CYTB (Cytochrome b), Homo sapiens [A0JI59]

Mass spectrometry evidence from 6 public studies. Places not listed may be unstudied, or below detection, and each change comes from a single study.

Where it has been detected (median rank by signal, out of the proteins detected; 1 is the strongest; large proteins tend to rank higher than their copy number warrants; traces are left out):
• interventricular septum  #960 of 5400 (1 study)
• meninges  #1300 of 2400 (1 study)
• RKO cells  #3600 of 5900 (1 study)
• GAMG cells  #4100 of 6600 (1 study)
• Jurkat cells  #4000 of 6200 (1 study)
• U2OS cells  #4100 of 6400 (1 study)

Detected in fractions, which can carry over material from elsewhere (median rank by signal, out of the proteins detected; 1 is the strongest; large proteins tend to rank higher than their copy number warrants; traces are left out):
• kidney tubulointerstitium, cellular fraction  #540 of 2000 (1 study)

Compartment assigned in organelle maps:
• mitochondrion  HEK293 cells

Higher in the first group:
• 50 µM mitragynine (24 h) vs DMSO vehicle [human HT-29 colorectal adenocarcinoma cells]: 2.2× (n=5)